SFXN1, Sidoreflexin, Canis lupus [F1PI25]

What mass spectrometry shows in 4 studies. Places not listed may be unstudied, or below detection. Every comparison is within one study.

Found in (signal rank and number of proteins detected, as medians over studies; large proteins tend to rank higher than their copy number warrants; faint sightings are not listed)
  mammary tumor: no. 560 of 2000 (1 study)
  MDCK cells (Canis lupus familiaris with Influenza A virus): no. 530 of 1300 (1 study)
  SI-6 cells (Canis lupus familiaris with Influenza A virus): no. 620 of 1300 (1 study)
  endothelial colony-forming cells: no. 2000 of 7200 (1 study)

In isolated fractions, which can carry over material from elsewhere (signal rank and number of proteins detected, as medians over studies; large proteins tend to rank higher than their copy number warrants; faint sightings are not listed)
  ileum, mucus: no. 380 of 3100 (1 study)
  jejunum, mucus: no. 460 of 3500 (1 study)
  duodenum, mucus: no. 460 of 3300 (1 study)
  cecum, mucus: no. 550 of 2700 (1 study)
  distal colon, mucus: no. 680 of 3600 (1 study)
  proximal colon, mucus: no. 650 of 3200 (1 study)

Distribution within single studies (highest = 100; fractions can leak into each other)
  ileum mucus 100, duodenum mucus 76, jejunum mucus 73, cecum mucus 59, down to stomach mucus 5